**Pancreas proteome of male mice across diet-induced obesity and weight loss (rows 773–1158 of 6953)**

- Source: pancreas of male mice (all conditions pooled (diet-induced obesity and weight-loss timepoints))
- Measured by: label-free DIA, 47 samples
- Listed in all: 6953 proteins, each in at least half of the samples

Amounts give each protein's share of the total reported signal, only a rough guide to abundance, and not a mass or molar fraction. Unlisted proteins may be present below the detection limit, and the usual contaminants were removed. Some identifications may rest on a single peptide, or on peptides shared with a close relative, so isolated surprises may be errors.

| symbol | share (%) | seen in |
| --- | --- | --- |
| Arl8b | 0.016 | 47/47 |
| Kyat3 | 0.016 | 47/47 |
| Pck1 | 0.016 | 47/47 |
| Niban1 | 0.016 | 47/47 |
| Gfpt1 | 0.016 | 47/47 |
| Flnb | 0.016 | 47/47 |
| Ndufb11 | 0.016 | 47/47 |
| Atp5mj | 0.016 | 47/47 |
| Psma6 | 0.016 | 47/47 |
| Atp5f1d | 0.016 | 47/47 |
| Esyt1 | 0.016 | 47/47 |
| Ranbp1 | 0.016 | 47/47 |
| Vapa | 0.016 | 47/47 |
| Srsf7 | 0.016 | 47/47 |
| Eif3i | 0.016 | 47/47 |
| Gstt1 | 0.016 | 47/47 |
| Pnp | 0.015 | 47/47 |
| Bckdha | 0.015 | 47/47 |
| Rtcb | 0.015 | 47/47 |
| Arf6 | 0.015 | 47/47 |
| Ndufa7 | 0.015 | 47/47 |
| Cyp39a1 | 0.015 | 47/47 |
| Trim28 | 0.015 | 47/47 |
| Cad | 0.015 | 47/47 |
| Ufsp2 | 0.015 | 47/47 |
| Psmc1 | 0.015 | 47/47 |
| Ahcyl2 | 0.015 | 47/47 |
| Atp1b3 | 0.015 | 47/47 |
| Dis3l2 | 0.015 | 47/47 |
| Aldh4a1 | 0.015 | 47/47 |
| Blmh | 0.015 | 47/47 |
| Psmb2 | 0.015 | 47/47 |
| Ier5 | 0.015 | 47/47 |
| Iah1 | 0.015 | 47/47 |
| Actr3 | 0.015 | 47/47 |
| Hic2 | 0.015 | 47/47 |
| Alcam | 0.015 | 47/47 |
| Acadvl | 0.015 | 47/47 |
| Ppp1ca | 0.015 | 47/47 |
| Psmd7 | 0.015 | 47/47 |
| Hnrnpm | 0.015 | 47/47 |
| Chmp1a | 0.015 | 47/47 |
| Pbld1 | 0.015 | 47/47 |
| Usp5 | 0.015 | 47/47 |
| Ppp3cb | 0.015 | 47/47 |
| Tgm2 | 0.015 | 47/47 |
| Fah | 0.015 | 47/47 |
| Uchl3 | 0.015 | 47/47 |
| Auh | 0.015 | 47/47 |
| Anpep | 0.015 | 47/47 |
| Iqgap1 | 0.015 | 47/47 |
| Flna | 0.015 | 47/47 |
| C1qbp | 0.015 | 47/47 |
| Clic4 | 0.015 | 47/47 |
| Rab27a | 0.015 | 47/47 |
| Cisd2 | 0.015 | 47/47 |
| Arpc1b | 0.014 | 47/47 |
| Chchd3 | 0.014 | 47/47 |
| Vcl | 0.014 | 47/47 |
| Sel1l | 0.014 | 47/47 |
| Gsn | 0.014 | 47/47 |
| Ftl2 | 0.014 | 47/47 |
| Nid2 | 0.014 | 47/47 |
| Ak1 | 0.014 | 47/47 |
| Ewsr1 | 0.014 | 47/47 |
| Dlst | 0.014 | 47/47 |
| Stard10 | 0.014 | 47/47 |
| Vamp8 | 0.014 | 47/47 |
| Dlat | 0.014 | 47/47 |
| Ube2k | 0.014 | 47/47 |
| Ndufa8 | 0.014 | 47/47 |
| Cnn1 | 0.014 | 47/47 |
| Col6a1 | 0.014 | 47/47 |
| Atp5f1e | 0.014 | 47/47 |
| Eif3m | 0.014 | 47/47 |
| Cap1 | 0.014 | 47/47 |
| Cdc42 | 0.014 | 47/47 |
| Get3 | 0.014 | 47/47 |
| Nop56 | 0.014 | 47/47 |
| Ywhah | 0.014 | 47/47 |
| Isyna1 | 0.014 | 47/47 |
| U2af1 | 0.014 | 47/47 |
| Tpd52l2 | 0.014 | 47/47 |
| Wdr26 | 0.014 | 47/47 |
| Eif1b | 0.014 | 47/47 |
| Mybbp1a | 0.014 | 47/47 |
| Cct5 | 0.014 | 47/47 |
| Gmds | 0.014 | 47/47 |
| Pafah1b1 | 0.014 | 47/47 |
| Ergic1 | 0.014 | 47/47 |
| Pon2 | 0.014 | 47/47 |
| Snrpd3 | 0.014 | 47/47 |
| Pycr2 | 0.014 | 47/47 |
| Psmc5 | 0.014 | 47/47 |
| Nudc | 0.014 | 47/47 |
| Alg5 | 0.014 | 47/47 |
| Naprt | 0.014 | 47/47 |
| Pdcd4 | 0.014 | 47/47 |
| Psmd3 | 0.014 | 47/47 |
| Ddx5 | 0.014 | 47/47 |
| Gnpnat1 | 0.014 | 47/47 |
| Ppp2cb | 0.014 | 47/47 |
| Lifr | 0.014 | 47/47 |
| Glod4 | 0.014 | 47/47 |
| Msl1 | 0.014 | 47/47 |
| Ybx3 | 0.013 | 47/47 |
| Cisd1 | 0.013 | 47/47 |
| Ube2d2 | 0.013 | 47/47 |
| Tmem167a | 0.013 | 47/47 |
| Derl1 | 0.013 | 47/47 |
| Naga | 0.013 | 47/47 |
| Pgrmc2 | 0.013 | 47/47 |
| Ndufa12 | 0.013 | 47/47 |
| Sptan1 | 0.013 | 47/47 |
| Psmb1 | 0.013 | 47/47 |
| Psmd12 | 0.013 | 47/47 |
| Cox7a2 | 0.013 | 47/47 |
| Mat2a | 0.013 | 47/47 |
| Gorasp2 | 0.013 | 47/47 |
| Atp6v0d1 | 0.013 | 47/47 |
| Ebna1bp2 | 0.013 | 47/47 |
| Acad8 | 0.013 | 47/47 |
| Eefsec | 0.013 | 47/47 |
| Anxa7 | 0.013 | 47/47 |
| Rab4b | 0.013 | 47/47 |
| Gale | 0.013 | 47/47 |
| Lamc1 | 0.013 | 47/47 |
| Acot13 | 0.013 | 47/47 |
| Echdc2 | 0.013 | 47/47 |
| Sucla2 | 0.013 | 47/47 |
| Ap3b1 | 0.013 | 47/47 |
| Arl1 | 0.013 | 47/47 |
| Mocs1 | 0.013 | 47/47 |
| Clptm1l | 0.013 | 47/47 |
| Slc25a4 | 0.013 | 47/47 |
| Apoa4 | 0.013 | 47/47 |
| Ndufs7 | 0.013 | 47/47 |
| Cps1 | 0.013 | 47/47 |
| Coasy | 0.013 | 47/47 |
| Ephx1 | 0.013 | 47/47 |
| Cenpv | 0.013 | 47/47 |
| Col6a2 | 0.013 | 47/47 |
| Apex1 | 0.013 | 47/47 |
| Gnai3 | 0.013 | 47/47 |
| Atp5if1 | 0.013 | 47/47 |
| Atp5pf | 0.013 | 47/47 |
| Psmb4 | 0.013 | 47/47 |
| Ndufa13 | 0.013 | 47/47 |
| Nup85 | 0.013 | 47/47 |
| Ciapin1 | 0.013 | 47/47 |
| U2af2 | 0.013 | 47/47 |
| Nomo1 | 0.013 | 47/47 |
| Nop58 | 0.013 | 47/47 |
| Rad23b | 0.013 | 47/47 |
| Tmem109 | 0.013 | 47/47 |
| Wdr1 | 0.013 | 47/47 |
| Ampd2 | 0.012 | 47/47 |
| Serpina3m | 0.012 | 47/47 |
| Vwa5a | 0.012 | 47/47 |
| Sri | 0.012 | 47/47 |
| Alad | 0.012 | 47/47 |
| Tmem258 | 0.012 | 47/47 |
| Alg2 | 0.012 | 47/47 |
| Srsf4 | 0.012 | 47/47 |
| Vps35 | 0.012 | 47/47 |
| Rer1 | 0.012 | 47/47 |
| Uqcr10 | 0.012 | 47/47 |
| Srp19 | 0.012 | 47/47 |
| Nedd4 | 0.012 | 47/47 |
| Tm9sf4 | 0.012 | 47/47 |
| Arl8a | 0.012 | 47/47 |
| Tardbp | 0.012 | 47/47 |
| Lasp1 | 0.012 | 47/47 |
| Cct7 | 0.012 | 47/47 |
| Srsf2 | 0.012 | 47/47 |
| Sfpq | 0.012 | 47/47 |
| Cdv3 | 0.012 | 47/47 |
| Slc7a8 | 0.012 | 47/47 |
| Fth1 | 0.012 | 47/47 |
| Ap1g1 | 0.012 | 47/47 |
| Uqcr11 | 0.012 | 47/47 |
| Ca1 | 0.012 | 47/47 |
| Srsf1 | 0.012 | 47/47 |
| Man2a1 | 0.012 | 47/47 |
| Cd99 | 0.012 | 47/47 |
| Ndufc2 | 0.012 | 47/47 |
| Eif2b4 | 0.012 | 47/47 |
| Bsg | 0.012 | 47/47 |
| Rbmx | 0.012 | 47/47 |
| Elavl1 | 0.012 | 47/47 |
| Mfap1a/Mfap1b | 0.012 | 47/47 |
| Msn | 0.012 | 47/47 |
| Fabp5 | 0.012 | 47/47 |
| Snu13 | 0.012 | 47/47 |
| Aldoc | 0.012 | 47/47 |
| Dnajc1 | 0.012 | 47/47 |
| Hint2 | 0.012 | 47/47 |
| Dhrs1 | 0.012 | 47/47 |
| Abcb7 | 0.012 | 47/47 |
| Uchl5 | 0.012 | 47/47 |
| Adrm1 | 0.012 | 47/47 |
| Psmd1 | 0.012 | 47/47 |
| Macrod1 | 0.012 | 47/47 |
| Lamp2 | 0.012 | 47/47 |
| Iqgap2 | 0.012 | 47/47 |
| Prps1 | 0.012 | 47/47 |
| Ndufb4 | 0.012 | 47/47 |
| Tmx1 | 0.012 | 47/47 |
| Eif6 | 0.012 | 47/47 |
| Pvalb | 0.012 | 47/47 |
| Q91V76 | 0.012 | 47/47 |
| Maoa | 0.012 | 47/47 |
| Gda | 0.012 | 47/47 |
| Ap1b1 | 0.012 | 47/47 |
| Elob | 0.012 | 47/47 |
| Med23 | 0.012 | 47/47 |
| Agrn | 0.012 | 47/47 |
| Pcyox1 | 0.012 | 47/47 |
| Dusp3 | 0.012 | 47/47 |
| Hid1 | 0.011 | 47/47 |
| Uap1l1 | 0.011 | 47/47 |
| Fgg | 0.011 | 47/47 |
| Eif2s3x | 0.011 | 47/47 |
| Ndufa9 | 0.011 | 47/47 |
| Calu | 0.011 | 47/47 |
| Mthfd1l | 0.011 | 47/47 |
| Sfxn3 | 0.011 | 47/47 |
| Rab10 | 0.011 | 47/47 |
| Ptpa | 0.011 | 47/47 |
| Thnsl2 | 0.011 | 47/47 |
| Carhsp1 | 0.011 | 47/47 |
| Apeh | 0.011 | 47/47 |
| Impdh2 | 0.011 | 47/47 |
| Abcf2 | 0.011 | 47/47 |
| Txndc17 | 0.011 | 47/47 |
| Lama2 | 0.011 | 47/47 |
| Ap1m1 | 0.011 | 47/47 |
| Thop1 | 0.011 | 47/47 |
| Pdcd6ip | 0.011 | 47/47 |
| Lamp1 | 0.011 | 47/47 |
| Syne2 | 0.011 | 47/47 |
| Mcts1 | 0.011 | 47/47 |
| Tbl2 | 0.011 | 47/47 |
| Hnrnpl | 0.011 | 47/47 |
| Pgm3 | 0.011 | 47/47 |
| Erh | 0.011 | 47/47 |
| Gfpt2 | 0.011 | 47/47 |
| Rcc2 | 0.011 | 47/47 |
| Jagn1 | 0.011 | 47/47 |
| Psmd6 | 0.011 | 47/47 |
| Rab1b | 0.011 | 47/47 |
| Atad3a | 0.011 | 47/47 |
| Ca2 | 0.011 | 47/47 |
| Gstm5 | 0.011 | 47/47 |
| Fga | 0.011 | 47/47 |
| Clint1 | 0.011 | 47/47 |
| Pygm | 0.011 | 47/47 |
| Epcam | 0.011 | 47/47 |
| Myo1c | 0.011 | 47/47 |
| Chdh | 0.011 | 47/47 |
| Snrpd2 | 0.011 | 47/47 |
| Psma2 | 0.011 | 47/47 |
| Dpysl2 | 0.011 | 47/47 |
| Ebp | 0.011 | 47/47 |
| Pdap1 | 0.011 | 47/47 |
| Vkorc1l1 | 0.011 | 47/47 |
| Lmf1 | 0.011 | 47/47 |
| Pls3 | 0.011 | 47/47 |
| Csnk1d | 0.011 | 47/47 |
| Clta | 0.011 | 47/47 |
| Slc25a10 | 0.011 | 47/47 |
| Znf622 | 0.011 | 47/47 |
| Tpm1 | 0.011 | 47/47 |
| Fkbp4 | 0.011 | 47/47 |
| Cdc5l | 0.011 | 47/47 |
| Csde1 | 0.011 | 47/47 |
| Lonp1 | 0.011 | 47/47 |
| Rab6a | 0.011 | 47/47 |
| Set | 0.011 | 47/47 |
| Impdh1 | 0.011 | 47/47 |
| Eif2b5 | 0.011 | 47/47 |
| Gcg | 0.011 | 47/47 |
| Arpc5 | 0.011 | 47/47 |
| Mars1 | 0.011 | 47/47 |
| Ap3d1 | 0.011 | 47/47 |
| Nsfl1c | 0.011 | 47/47 |
| Twf1 | 0.011 | 47/47 |
| Arpc2 | 0.011 | 47/47 |
| Mif | 0.011 | 47/47 |
| Rad23a | 0.011 | 47/47 |
| Ssb | 0.01 | 47/47 |
| Oxct1 | 0.01 | 47/47 |
| Rnase1 | 0.01 | 47/47 |
| Agr2 | 0.01 | 47/47 |
| Psmd11 | 0.01 | 47/47 |
| Ndufa11 | 0.01 | 47/47 |
| Bcap31 | 0.01 | 47/47 |
| Nat8f1 | 0.01 | 47/47 |
| Samm50 | 0.01 | 47/47 |
| Vmp1 | 0.01 | 47/47 |
| Drg1 | 0.01 | 47/47 |
| Slc25a12 | 0.01 | 47/47 |
| Uqcrq | 0.01 | 47/47 |
| Tm9sf2 | 0.01 | 47/47 |
| Mocs3 | 0.01 | 47/47 |
| Nap1l4 | 0.01 | 47/47 |
| Dctn2 | 0.01 | 47/47 |
| Jpt2 | 0.01 | 47/47 |
| Cyfip1 | 0.01 | 47/47 |
| Akr1c13 | 0.01 | 47/47 |
| Psma5 | 0.01 | 47/47 |
| Hsd17b12 | 0.01 | 47/47 |
| Psme1 | 0.01 | 47/47 |
| Bphl | 0.01 | 47/47 |
| Gsr | 0.01 | 47/47 |
| Sec23ip | 0.01 | 47/47 |
| Mtnd1 | 0.01 | 47/47 |
| Pdxdc1 | 0.01 | 47/47 |
| Efhd2 | 0.01 | 47/47 |
| Otub1 | 0.01 | 47/47 |
| Eif4g2 | 0.01 | 47/47 |
| Chmp4b | 0.0099 | 47/47 |
| Mark2 | 0.0099 | 47/47 |
| Cav1 | 0.0099 | 47/47 |
| Pycr3 | 0.0099 | 47/47 |
| Rab5c | 0.0099 | 47/47 |
| Lypla1 | 0.0099 | 47/47 |
| Ncln | 0.0099 | 47/47 |
| Ndufb3 | 0.0099 | 47/47 |
| Slc33a1 | 0.0099 | 47/47 |
| Sec16a | 0.0099 | 47/47 |
| Magt1 | 0.0099 | 47/47 |
| Adsl | 0.0099 | 47/47 |
| Kyat1 | 0.0098 | 47/47 |
| G6pdx | 0.0098 | 47/47 |
| Pdlim1 | 0.0098 | 47/47 |
| Mb | 0.0098 | 47/47 |
| Nono | 0.0098 | 47/47 |
| Alg3 | 0.0098 | 47/47 |
| Pak2 | 0.0098 | 47/47 |
| Csad | 0.0098 | 47/47 |
| Ndufa5 | 0.0098 | 47/47 |
| Tpm4 | 0.0098 | 47/47 |
| Tm9sf3 | 0.0098 | 47/47 |
| Ndufb6 | 0.0098 | 47/47 |
| Lcp1 | 0.0098 | 47/47 |
| Ier3ip1 | 0.0098 | 47/47 |
| Cemip | 0.0098 | 41/47 |
| Clic1 | 0.0097 | 47/47 |
| RTRAF | 0.0097 | 47/47 |
| Prkar1a | 0.0097 | 47/47 |
| Txnrd1 | 0.0097 | 47/47 |
| Alyref | 0.0097 | 47/47 |
| Adss2 | 0.0097 | 47/47 |
| Syngr2 | 0.0097 | 47/47 |
| Fabp3 | 0.0097 | 47/47 |
| Ndufs4 | 0.0096 | 47/47 |
| Fnbp1 | 0.0096 | 47/47 |
| Acsl1 | 0.0096 | 47/47 |
| Epb41l5 | 0.0096 | 47/47 |
| Ubr4 | 0.0096 | 47/47 |
| Pin4 | 0.0096 | 47/47 |
| Ppp1r7 | 0.0095 | 47/47 |
| Mri1 | 0.0095 | 47/47 |
| Mat2b | 0.0095 | 47/47 |
| Sh3bgrl3 | 0.0095 | 47/47 |
| Prep | 0.0095 | 47/47 |
| Mug1 | 0.0095 | 47/47 |
| Gnaq | 0.0094 | 47/47 |
| Acad9 | 0.0094 | 47/47 |
| Plpbp | 0.0094 | 47/47 |
| Gcdh | 0.0094 | 47/47 |
| Reg3b | 0.0094 | 47/47 |
| Rab27b | 0.0094 | 47/47 |
| Gstz1 | 0.0094 | 47/47 |
| Gpx4 | 0.0094 | 47/47 |
| Arf5 | 0.0094 | 47/47 |
| Vps26a | 0.0094 | 47/47 |
| Pdcd6 | 0.0094 | 47/47 |
| Cmas | 0.0094 | 47/47 |
| Qsox2 | 0.0094 | 47/47 |
| Ndufb8 | 0.0094 | 47/47 |
| Ldhd | 0.0093 | 47/47 |
| Mia2 | 0.0093 | 47/47 |
| Odr4 | 0.0092 | 47/47 |
| Mt-Cyb | 0.0092 | 47/47 |